## TPP2 (Tripeptidyl peptidase 2(predicted)) in Macaca fascicularis

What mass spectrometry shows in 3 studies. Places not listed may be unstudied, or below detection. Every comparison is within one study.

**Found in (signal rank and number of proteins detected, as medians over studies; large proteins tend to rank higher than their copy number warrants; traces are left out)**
* sperm — no. 160 of 1500 (1 study)
* liver — no. 2100 of 4300 (1 study)

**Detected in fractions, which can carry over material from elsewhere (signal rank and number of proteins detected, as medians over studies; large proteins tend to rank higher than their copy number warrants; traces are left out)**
* cerebral cortex, synaptosomes — no. 1700 of 7900 (1 study)